# Gallus gallus PLEKHA7 PH domain-containing protein

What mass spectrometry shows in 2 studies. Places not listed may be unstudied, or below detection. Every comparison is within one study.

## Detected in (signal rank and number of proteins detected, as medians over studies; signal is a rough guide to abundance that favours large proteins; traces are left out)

* liver	rank 2000 of 5300 (1 study)

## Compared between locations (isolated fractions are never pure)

* Gallus gallus embryo cells; migrasomes (collagen) vs cell body: 1.8x lower (n=3)
* Gallus gallus embryo cells; migrasomes (trypsin) vs cell body: 1.6x lower (n=2)